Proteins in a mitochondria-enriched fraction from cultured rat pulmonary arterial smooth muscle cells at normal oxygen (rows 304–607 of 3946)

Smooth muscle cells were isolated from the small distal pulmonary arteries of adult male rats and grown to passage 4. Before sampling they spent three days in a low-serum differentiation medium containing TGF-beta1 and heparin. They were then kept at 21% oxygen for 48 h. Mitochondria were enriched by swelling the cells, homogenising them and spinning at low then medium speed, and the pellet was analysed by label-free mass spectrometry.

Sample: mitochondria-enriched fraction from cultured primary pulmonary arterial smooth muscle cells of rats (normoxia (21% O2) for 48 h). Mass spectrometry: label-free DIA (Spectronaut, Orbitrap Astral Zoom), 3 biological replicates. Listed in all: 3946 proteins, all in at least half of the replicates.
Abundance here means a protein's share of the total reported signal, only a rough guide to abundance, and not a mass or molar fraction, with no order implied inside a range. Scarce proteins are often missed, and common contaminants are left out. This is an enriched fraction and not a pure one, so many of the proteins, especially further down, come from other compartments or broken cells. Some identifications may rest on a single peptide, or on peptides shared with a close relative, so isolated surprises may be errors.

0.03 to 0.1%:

| gene | name | usual location |
| --- | --- | --- |
| Acaa2 | 3-ketoacyl-CoA thiolase, mitochondrial | mitochondrion |
| Acad9 | Complex I assembly factor ACAD9, mitochondrial | mitochondrion |
| Acadm | Medium-chain specific acyl-CoA dehydrogenase, mitochondrial | mitochondrion |
| Acadvl | Very long-chain specific acyl-CoA dehydrogenase, mitochondrial | mitochondrion |
| Acot2 | Acyl-coenzyme A thioesterase 2, mitochondrial | mitochondrion |
| Actr3 | Actin-related protein 3 | cytoplasm and cytoskeleton |
| Aifm1 | Apoptosis-inducing factor 1, mitochondrial | mitochondrion and cytoplasm |
| Ak2 | Adenylate kinase 2, mitochondrial | mitochondrion |
| Akr1a1 | Aldo-keto reductase family 1 member A1 | cytoplasm and cytosol |
| Aldh3a2 | Aldehyde dehydrogenase family 3 member A2 | microsome membrane and endoplasmic reticulum |
| Aldh7a1 | Alpha-aminoadipic semialdehyde dehydrogenase | cytoplasm and cytosol |
| Ap2a2 | AP-2 complex subunit alpha-2 | cell membrane and membrane |
| Ap2b1 | AP-2 complex subunit beta | cell membrane and membrane |
| Ap2m1 | AP-2 complex subunit mu | cell membrane and membrane |
| Apmap | Adipocyte plasma membrane-associated protein | membrane |
| Aprt | Adenine phosphoribosyltransferase | cytoplasm |
| Aqp1 | Aquaporin-1 | cell membrane |
| Arcn1 | Coatomer subunit delta | cytoplasm and Golgi |
| Arf3/Arf1 | ADP-ribosylation factor 3 | Golgi and cytoplasm |
| Arhgdia | Rho GDP-dissociation inhibitor 1 | cytoplasm |
| Arl6ip5 | PRA1 family protein 3 | endoplasmic reticulum and cell membrane |
| Arpc1b | Actin-related protein 2/3 complex subunit 1B | cytoplasm and cytoskeleton |
| Arpc2 | Actin-related protein 2/3 complex subunit 2 | cytoplasm and cytoskeleton |
| Arpc5 | Actin-related protein 2/3 complex subunit 5 | cytoplasm and cytoskeleton |
| Atad3a | ATPase family AAA domain-containing protein 3A | mitochondrion |
| Atl3 | Atlastin-3 | endoplasmic reticulum |
| Atp1b3 | Sodium/potassium-transporting ATPase subunit beta-3 | apical cell membrane and basolateral cell membrane |
| Atp5if1 | ATPase inhibitor, mitochondrial | mitochondrion |
| Atp5me | ATP synthase F(0) complex subunit e, mitochondrial | mitochondrion |
| Atp5mf | ATP synthase F(0) complex subunit f, mitochondrial | mitochondrion |
| Atp5mpl | ATP synthase subunit ATP5MPL, mitochondrial | mitochondrion |
| Atp6v1b2 | V-type proton ATPase subunit B, brain isoform | apical cell membrane and melanosome |
| Bcat2 | Branched-chain-amino-acid aminotransferase, mitochondrial | mitochondrion |
| Bckdha | 2-oxoisovalerate dehydrogenase subunit alpha, mitochondrial | mitochondrion |
| Bckdhb | 2-oxoisovalerate dehydrogenase subunit beta, mitochondrial | mitochondrion |
| Bdh1 | D-beta-hydroxybutyrate dehydrogenase, mitochondrial | mitochondrion |
| Bsg | Basigin | cell membrane and photoreceptor inner segment |
| C1qbp | Complement component 1 Q subcomponent-binding protein, mitochondrial | mitochondrion and nucleus |
| C1qtnf5 | Complement C1q tumor necrosis factor-related protein 5 | secreted |
| C3 | Complement C3 | secreted and cell surface |
| Ca3 | Carbonic anhydrase 3 | cytoplasm |
| Capza2 | F-actin-capping protein subunit alpha-2 |  |
| Ccdc47 | PAT complex subunit CCDC47 | endoplasmic reticulum and rough endoplasmic reticulum membrane |
| Cct2 | T-complex protein 1 subunit beta | cytoplasm |
| Cct3 | T-complex protein 1 subunit gamma | cytoplasm |
| Cct4 | T-complex protein 1 subunit delta | cytoplasm and melanosome |
| Cct5 | T-complex protein 1 subunit epsilon | cytoplasm and cytoskeleton |
| Cd200 | OX-2 membrane glycoprotein | cell membrane |
| Cd47 | Leukocyte surface antigen CD47 | cell membrane |
| Cd59 | CD59 glycoprotein | cell membrane and secreted |
| Cd81 | CD81 antigen | cell membrane and basolateral cell membrane |
| Cela1 | Chymotrypsin-like elastase family member 1 | secreted |
| Cela2a | Chymotrypsin-like elastase family member 2A | secreted |
| Clps | Colipase | secreted |
| Cltc | Clathrin heavy chain 1 | cytoplasmic vesicle membrane and membrane |
| Col11a1 | Collagen alpha-1(XI) chain | secreted and extracellular space |
| Col5a1 | Collagen alpha-1(V) chain | secreted and extracellular space |
| Comt | Catechol O-methyltransferase | cytoplasm and cell membrane |
| Copb1 | Coatomer subunit beta | cytoplasm and Golgi |
| Copg1 | Coatomer subunit gamma-1 | cytoplasm and cytosol |
| Coro1b | Coronin-1B | cytoplasm and cytoskeleton |
| Cox6c2 | Cytochrome c oxidase subunit 6C-2 | mitochondrion |
| Cox7c | Cytochrome c oxidase subunit 7C, mitochondrial | mitochondrion |
| Cpt1a | Carnitine O-palmitoyltransferase 1, liver isoform | mitochondrion |
| Crat | Carnitine O-acetyltransferase | endoplasmic reticulum and peroxisome |
| Crip2 | Cysteine-rich protein 2 |  |
| Cryab | Alpha-crystallin B chain | cytoplasm and nucleus |
| Csrp2 | Cysteine and glycine-rich protein 2 | nucleus |
| Cthrc1 | Collagen triple helix repeat-containing protein 1 | secreted and extracellular space |
| Ctsb | Cathepsin B | lysosome and melanosome |
| Cttn | Src substrate cortactin | cytoplasm and cytoskeleton |
| Cyb5a | Cytochrome b5 | endoplasmic reticulum and microsome membrane |
| Cyb5r1 | NADH-cytochrome b5 reductase 1 | membrane |
| Cybc1 | Cytochrome b-245 chaperone 1 | endoplasmic reticulum |
| Cyp20a1 | Cytochrome P450 20A1 | membrane |
| Dad1 | Dolichyl-diphosphooligosaccharide--protein glycosyltransferase subunit DAD1 | endoplasmic reticulum |
| Dars1 | Aspartate--tRNA ligase, cytoplasmic | cytoplasm |
| Dctn1 | Dynactin subunit 1 | cytoplasm and cytoskeleton |
| Ddah1 | N(G),N(G)-dimethylarginine dimethylaminohydrolase 1 |  |
| Ddx1 | ATP-dependent RNA helicase DDX1 | nucleus and cytoplasm |
| Ddx4 | Probable ATP-dependent RNA helicase DDX4 | cytoplasm and perinuclear region |
| Decr1 | 2,4-dienoyl-CoA reductase [(3E)-enoyl-CoA-producing], mitochondrial | mitochondrion |
| Dnajb11 | DnaJ homolog subfamily B member 11 | endoplasmic reticulum |
| Dnajc3 | DnaJ homolog subfamily C member 3 | endoplasmic reticulum |
| Dsp | Desmoplakin | cell junction and desmosome |
| Dstn | Destrin |  |
| Dync1i2 | Cytoplasmic dynein 1 intermediate chain 2 | cytoplasm and cytoskeleton |
| Dync1li1 | Cytoplasmic dynein 1 light intermediate chain 1 | cytoplasm and chromosome |
| Echs1 | Enoyl-CoA hydratase, mitochondrial | mitochondrion |
| Eef1a2 | Elongation factor 1-alpha 2 | endoplasmic reticulum |
| Eef1d | Elongation factor 1-delta | nucleus |
| Ehd1 | EH domain-containing protein 1 | recycling endosome membrane and early endosome membrane |
| Eif2s1 | Eukaryotic translation initiation factor 2 subunit 1 | cytoplasm and stress granule |
| Eif2s3y | Eukaryotic translation initiation factor 2 subunit 3, Y-linked |  |
| Eif3e | Eukaryotic translation initiation factor 3 subunit E | cytoplasm and nucleus |
| Eif4a3 | Eukaryotic initiation factor 4A-III | nucleus and cytoplasm |
| Emc8 | ER membrane protein complex subunit 8 | endoplasmic reticulum |
| Enpp1 | Ectonucleotide pyrophosphatase/phosphodiesterase family member 1 | cell membrane and basolateral cell membrane |
| Erlin2 | Erlin-2 | endoplasmic reticulum |
| Erp29 | Endoplasmic reticulum resident protein 29 | endoplasmic reticulum and melanosome |
| Esyt1 | Extended synaptotagmin-1 | endoplasmic reticulum and cell membrane |
| Etf1 | Eukaryotic peptide chain release factor subunit 1 | cytoplasm |
| F3 | Tissue factor | membrane |
| Fasn | Fatty acid synthase | cytoplasm and melanosome |
| Fhl2 | Four and a half LIM domains protein 2 | cytoplasm and nucleus |
| Flot1 | Flotillin-1 | cell membrane and endosome |
| Flot2 | Flotillin-2 | membrane and endosome |
| Fxyd1 | Phospholemman | cell membrane and sarcolemma |
| Gars1 | Glycine--tRNA ligase | cytoplasm and mitochondrion |
| Gdi2 | Rab GDP dissociation inhibitor beta | cytoplasm and membrane |
| Gna11 | Guanine nucleotide-binding protein subunit alpha-11 | cell membrane and cytoplasm |
| Gnaq | Guanine nucleotide-binding protein G(q) subunit alpha | cell membrane and Golgi |
| Gnas | Guanine nucleotide-binding protein G(s) subunit alpha isoforms short | cell membrane |
| Golim4 | Golgi integral membrane protein 4 | Golgi and endosome membrane |
| Grpel1 | GrpE protein homolog 1, mitochondrial | mitochondrion |
| Gsn | Gelsolin | secreted and cytoplasm |
| Gsta3 | Glutathione S-transferase alpha-3 | cytoplasm |
| H1-5 | Histone H1.5 | nucleus and chromosome |
| Hdlbp | Vigilin | cytoplasm and nucleus |
| Hibadh | 3-hydroxyisobutyrate dehydrogenase, mitochondrial | mitochondrion |
| Hint1 | Adenosine 5'-monophosphoramidase HINT1 | cytoplasm and nucleus |
| Hmgb1 | High mobility group protein B1 | nucleus and cytoplasm |
| Hnrnpa1 | Heterogeneous nuclear ribonucleoprotein A1 | nucleus and cytoplasm |
| Hnrnpa3 | Heterogeneous nuclear ribonucleoprotein A3 | nucleus |
| Hnrnpc | Heterogeneous nuclear ribonucleoprotein C | nucleus |
| Hnrnpd | Heterogeneous nuclear ribonucleoprotein D0 | nucleus and cytoplasm |
| Hnrnpk | Heterogeneous nuclear ribonucleoprotein K | cytoplasm and nucleus |
| Hnrnpl | Heterogeneous nuclear ribonucleoprotein L | nucleus and nucleoplasm |
| Hnrnpm | Heterogeneous nuclear ribonucleoprotein M | nucleus |
| Hnrnpu | Heterogeneous nuclear ribonucleoprotein U | nucleus and chromosome |
| Hsd17b11 | Estradiol 17-beta-dehydrogenase 11 | endoplasmic reticulum and lipid droplet |
| Hsd17b4 | Peroxisomal multifunctional enzyme type 2 | peroxisome |
| Hspb1 | Heat shock protein beta-1 | cytoplasm and nucleus |
| Hyou1 | Hypoxia up-regulated protein 1 | endoplasmic reticulum |
| Icam1 | Intercellular adhesion molecule 1 | membrane |
| Idh1 | Isocitrate dehydrogenase [NADP] cytoplasmic | cytoplasm and cytosol |
| Idh3B | Isocitrate dehydrogenase [NAD] subunit beta, mitochondrial | mitochondrion |
| Idh3g | Isocitrate dehydrogenase [NAD] subunit gamma 1, mitochondrial | mitochondrion |
| ifitm3 | Interferon-induced transmembrane protein 3 | cell membrane and late endosome membrane |
| Itm2b | Integral membrane protein 2B | Golgi and cell membrane |
| Ivd | Isovaleryl-CoA dehydrogenase, mitochondrial | mitochondrion |
| Jup | Junction plakoglobin | cell junction and adherens junction |
| Lap3 | Cytosol aminopeptidase | cytoplasm |
| Lima1 | LIM domain and actin-binding protein 1 | cytoplasm and cell junction |
| Lmnb1 | Lamin-B1 | nucleus |
| Lnpep | Leucyl-cystinyl aminopeptidase | cell membrane and endomembrane system |
| Lpcat3 | Lysophospholipid acyltransferase 5 | endoplasmic reticulum |
| Lpp | Lipoma-preferred partner homolog | nucleus and cytoplasm |
| Lrp1 | Prolow-density lipoprotein receptor-related protein 1 | cell membrane and membrane |
| Lrpap1 | Alpha-2-macroglobulin receptor-associated protein | rough endoplasmic reticulum lumen and endoplasmic reticulum |
| Lrpprc | Leucine-rich PPR motif-containing protein, mitochondrial | mitochondrion and nucleus |
| Macroh2a1 | Core histone macro-H2A.1 | nucleus and chromosome |
| Magt1 | Dolichyl-diphosphooligosaccharide--protein glycosyltransferase subunit MAGT1 | cell membrane and endoplasmic reticulum |
| Map1lc3b | Microtubule-associated protein 1 light chain 3 beta | cytoplasmic vesicle and autophagosome membrane |
| Map4 | Microtubule-associated protein 4 | cytoplasm and cytoskeleton |
| Mccc2 | Methylcrotonoyl-CoA carboxylase beta chain, mitochondrial | mitochondrion |
| Mdh1 | Malate dehydrogenase, cytoplasmic | cytoplasm and cytosol |
| Mesd | LRP chaperone MESD | endoplasmic reticulum |
| Mgp | Matrix Gla protein | secreted |
| Mmp14 | Matrix metalloproteinase-14 | cell membrane and melanosome |
| Mogs | Mannosyl-oligosaccharide glucosidase | endoplasmic reticulum |
| Mpc2 | Mitochondrial pyruvate carrier 2 | mitochondrion |
| Mpst | 3-mercaptopyruvate sulfurtransferase | cytoplasm and mitochondrion |
| Mt-co3 | Cytochrome c oxidase subunit 3 | mitochondrion |
| Mt-nd4 | NADH-ubiquinone oxidoreductase chain 4 | mitochondrion |
| Mt-nd5 | NADH-ubiquinone oxidoreductase chain 5 | mitochondrion |
| Mtarc2 | Mitochondrial amidoxime reducing component 2 | mitochondrion and peroxisome |
| Mtdh | Protein LYRIC | endoplasmic reticulum and nucleus |
| Mthfd1 | C-1-tetrahydrofolate synthase, cytoplasmic | cytoplasm |
| Myl9 | Myosin regulatory light polypeptide 9 | cytoplasm and cytoskeleton |
| Ncl | Nucleolin | nucleus and nucleolus |
| Ncln | BOS complex subunit NCLN | endoplasmic reticulum |
| Ncstn | Nicastrin | membrane and cytoplasmic vesicle membrane |
| Ndufa10 | NADH dehydrogenase [ubiquinone] 1 alpha subcomplex subunit 10, mitochondrial | mitochondrion |
| Ndufa9 | NADH dehydrogenase [ubiquinone] 1 alpha subcomplex subunit 9, mitochondrial | mitochondrion |
| Ndufs2 | NADH dehydrogenase [ubiquinone] iron-sulfur protein 2, mitochondrial | mitochondrion |
| Nedd4 | E3 ubiquitin-protein ligase NEDD4 | cytoplasm and nucleus |
| Nono | Non-POU domain-containing octamer-binding protein | nucleus and nucleolus |
| Npm1 | Nucleophosmin | nucleus and nucleolus |
| Nqo1 | NAD(P)H dehydrogenase [quinone] 1 | cytoplasm and cytosol |
| Nsdhl | Sterol-4-alpha-carboxylate 3-dehydrogenase, decarboxylating | endoplasmic reticulum and lipid droplet |
| Nup85 | Nuclear pore complex protein Nup85 | nucleus and nuclear pore complex |
| Ociad1 | OCIA domain-containing protein 1 | endosome |
| Olr1 | Oxidized low-density lipoprotein receptor 1 | cell membrane and membrane raft |
| Opa1 | Dynamin-like GTPase OPA1, mitochondrial | mitochondrion |
| Oscp1 | Protein OSCP1 | basal cell membrane |
| Ostc | Oligosaccharyltransferase complex subunit OSTC | endoplasmic reticulum and membrane |
| P3h1 | Prolyl 3-hydroxylase 1 | endoplasmic reticulum and secreted |
| P56571 | ES1 protein homolog, mitochondrial | mitochondrion |
| Pa2g4 | Proliferation-associated protein 2G4 | cytoplasm and nucleus |
| Pabpc1 | Polyadenylate-binding protein 1 | cytoplasm and stress granule |
| Pafah1b1 | Platelet-activating factor acetylhydrolase IB subunit alpha | cytoplasm and cytoskeleton |
| Pawr | PRKC apoptosis WT1 regulator protein | cytoplasm and nucleus |
| Pc | Pyruvate carboxylase, mitochondrial | mitochondrion |
| Pcolce | Procollagen C-endopeptidase enhancer 1 | secreted |
| Pcyox1 | Prenylcysteine oxidase 1 | lysosome |
| Pdcd6ip | Programmed cell death 6-interacting protein | cytoplasm and cytosol |
| Pdgfrb | Platelet-derived growth factor receptor beta | cell membrane and cytoplasmic vesicle |
| Pdlim7 | PDZ and LIM domain protein 7 | cytoplasm and cytoskeleton |
| Pgam2 | Phosphoglycerate mutase 2 |  |
| Pgam5 | Serine/threonine-protein phosphatase PGAM5, mitochondrial | mitochondrion |
| Pgd | 6-phosphogluconate dehydrogenase, decarboxylating | cytoplasm |
| Pgk1 | Phosphoglycerate kinase 1 | cytoplasm and cytosol |
| Pgrmc1 | Membrane-associated progesterone receptor component 1 | microsome membrane and smooth endoplasmic reticulum membrane |
| Pgrmc2 | Membrane-associated progesterone receptor component 2 | membrane and nucleus |
| Phgdh | D-3-phosphoglycerate dehydrogenase |  |
| Picalm | Phosphatidylinositol-binding clathrin assembly protein | cell membrane and membrane |
| Plec | Plectin | cytoplasm and cytoskeleton |
| Poglut1 | Protein O-glucosyltransferase 1 | endoplasmic reticulum |
| Por | NADPH--cytochrome P450 reductase | endoplasmic reticulum |
| Prdx5 | Peroxiredoxin-5, mitochondrial | mitochondrion and cytoplasm |
| Preb | Guanine nucleotide-exchange factor SEC12 | endoplasmic reticulum and nucleus |
| Prrc1 | Protein PRRC1 | Golgi and cytoplasm |
| Psma1 | Proteasome subunit alpha type-1 | cytoplasm and nucleus |
| Ptbp1 | Polypyrimidine tract-binding protein 1 | nucleus |
| Ptgfrn | Prostaglandin F2 receptor negative regulator | endoplasmic reticulum and Golgi |
| Pycr2 | Pyrroline-5-carboxylate reductase 2 | cytoplasm and mitochondrion |
| Rab18 | Ras-related protein Rab-18 | endoplasmic reticulum and Golgi |
| Rab35 | Ras-related protein Rab-35 | cell membrane and membrane |
| Ran | GTP-binding nuclear protein Ran | nucleus and cytoplasm |
| Rap1b | Ras-related protein Rap-1b | cell membrane and cytoplasm |
| Rbmxrtl | RNA-binding motif protein, X chromosome retrogene-like | nucleus |
| Rcn2 | Reticulocalbin-2 | endoplasmic reticulum |
| Rer1 | Protein RER1 | Golgi |
| Rhoa | Transforming protein RhoA | cell membrane and cytoplasm |
| Rpl15 | Large ribosomal subunit protein eL15 | cytoplasm |
| Rpl18a | Large ribosomal subunit protein eL20 | cytoplasm |
| Rpl19 | Large ribosomal subunit protein eL19 | cytoplasm |
| Rpl22 | Large ribosomal subunit protein eL22 | cytoplasm |
| Rpl36 | Large ribosomal subunit protein eL36 | cytoplasm and cytosol |
| Rpl39 | Large ribosomal subunit protein eL39 | cytoplasm |
| Rpl9 | Large ribosomal subunit protein uL6 | cytoplasm |
| Rps14 | Small ribosomal subunit protein uS11 | cytoplasm and nucleus |
| Rps18 | Small ribosomal subunit protein uS13 | cytoplasm |
| Rps20 | Small ribosomal subunit protein uS10 | cytoplasm |
| Rps23 | Small ribosomal subunit protein uS12 | cytoplasm and cytosol |
| Rps26 | Small ribosomal subunit protein eS26 | cytoplasm and cytosol |
| Rps27 | Small ribosomal subunit protein eS27 | cytoplasm and nucleus |
| Rps27l | Small ribosomal subunit protein eS27-like |  |
| Rps6 | Small ribosomal subunit protein eS6 | cytoplasm and nucleus |
| Rpsa | Small ribosomal subunit protein uS2 | cell membrane and cytoplasm |
| Rras | Ras-related protein R-Ras | cell membrane |
| Rtcb | RNA-splicing ligase RtcB homolog | nucleus and cytoplasm |
| Rtn3 | Reticulon-3 | endoplasmic reticulum and Golgi |
| S100a10 | Protein S100-A10 |  |
| S100a11 | Protein S100-A11 | cytoplasm and nucleus |
| S100a4 | Protein S100-A4 | secreted and nucleus |
| S100a6 | Protein S100-A6 | nucleus and cytoplasm |
| Samm50 | Sorting and assembly machinery component 50 homolog | mitochondrion and cytoplasm |
| Sar1b | Small COPII coat GTPase SAR1B | endoplasmic reticulum and Golgi |
| Sardh | Sarcosine dehydrogenase, mitochondrial | mitochondrion |
| Sars1 | Serine--tRNA ligase, cytoplasmic | cytoplasm and nucleus |
| Scp2 | Sterol carrier protein 2 | peroxisome and cytoplasm |
| Sdhb | Succinate dehydrogenase [ubiquinone] iron-sulfur subunit, mitochondrial | mitochondrion |
| Sec11a | Signal peptidase complex catalytic subunit SEC11A | endoplasmic reticulum |
| Sec31a | Protein transport protein Sec31A | cytoplasm and cytoplasmic vesicle |
| Septin5 | Septin-5 | cytoplasm and cytoskeleton |
| Septin8 | Septin-8 | cytoplasm and cytoskeleton |
| Septin9 | Septin-9 | cytoplasm and cytoskeleton |
| Sgpl1 | Sphingosine-1-phosphate lyase 1 | endoplasmic reticulum |
| Sigmar1 | Sigma non-opioid intracellular receptor 1 | nucleus and cytoplasmic vesicle |
| Slc25a12 | Electrogenic aspartate/glutamate antiporter SLC25A12, mitochondrial | mitochondrion |
| Slc25a13 | Electrogenic aspartate/glutamate antiporter SLC25A13, mitochondrial | mitochondrion |
| Slc3a2 | Amino acid transporter heavy chain SLC3A2 | apical cell membrane and cell membrane |
| Snx3 | Sorting nexin-3 | early endosome and cytoplasmic vesicle |
| Sparc | SPARC | secreted and extracellular space |
| Sptan1 | Spectrin alpha chain, non-erythrocytic 1 | cytoplasm and cytoskeleton |
| Srprb | Signal recognition particle receptor subunit beta | endoplasmic reticulum |
| Ssbp1 | Single-stranded DNA-binding protein, mitochondrial | mitochondrion |
| Ssr4 | Translocon-associated protein subunit delta | endoplasmic reticulum |
| Stoml2 | Stomatin-like protein 2, mitochondrial | cell membrane and mitochondrion |
| Syncrip | Heterogeneous nuclear ribonucleoprotein Q | nucleus and nucleoplasm |
| Tcp1 | T-complex protein 1 subunit alpha | cytoplasm and cytosol |
| Tkfc | Triokinase/FMN cyclase |  |
| Tkt | Transketolase |  |
| Tm9sf2 | Transmembrane 9 superfamily member 2 | endosome membrane and Golgi |
| Tm9sf4 | Transmembrane 9 superfamily member 4 | membrane and Golgi |
| Tmco1 | Calcium load-activated calcium channel | endoplasmic reticulum and Golgi |
| Tmed5 | Transmembrane emp24 domain-containing protein 5 | endoplasmic reticulum and Golgi |
| Tmem106b | Transmembrane protein 106B | late endosome membrane and lysosome |
| Tmem109 | Voltage-gated monoatomic cation channel TMEM109 | nucleus and endoplasmic reticulum |
| Tnni3 | Troponin I, cardiac muscle |  |
| Tomm20 | Mitochondrial import receptor subunit TOM20 homolog | mitochondrion |
| Tomm40 | Mitochondrial import receptor subunit TOM40 homolog | mitochondrion |
| Tomm70 | Mitochondrial import receptor subunit TOM70 | mitochondrion |
| Tpi1 | Triosephosphate isomerase | cytoplasm |
| Tpm2 | Tropomyosin beta chain | cytoplasm and cytoskeleton |
| Tpm4 | Tropomyosin alpha-4 chain | cytoplasm and cytoskeleton |
| Trap1 | Heat shock protein 75 kDa, mitochondrial | mitochondrion |
| Txn | Thioredoxin | nucleus and cytoplasm |
| Ube2n | Ubiquitin-conjugating enzyme E2 N |  |
| Uggt1 | UDP-glucose:glycoprotein glucosyltransferase 1 | endoplasmic reticulum |
| Uqcrq | Cytochrome b-c1 complex subunit 8 | mitochondrion |
| Uso1 | General vesicular transport factor p115 | cytoplasm and cytosol |
| Vamp3 | Vesicle-associated membrane protein 3 | early endosome membrane and recycling endosome membrane |
| Vapb | Vesicle-associated membrane protein-associated protein B | endoplasmic reticulum |
| Vcam1 | Vascular cell adhesion protein 1 | cell membrane and secreted |
| Vcp | Transitional endoplasmic reticulum ATPase | cytoplasm and cytosol |
| Vldlr | Very low-density lipoprotein receptor | membrane and clathrin-coated pit |
| Wdr1 | WD repeat-containing protein 1 | cytoplasm and cytoskeleton |
| Ybx3 | Y-box-binding protein 3 | cytoplasm and nucleus |
| Ywhae | 14-3-3 protein epsilon | nucleus and cytoplasm |
| Ywhag | 14-3-3 protein gamma | cytoplasm and cytosol |
| Ywhaz | 14-3-3 protein zeta/delta | cytoplasm and melanosome |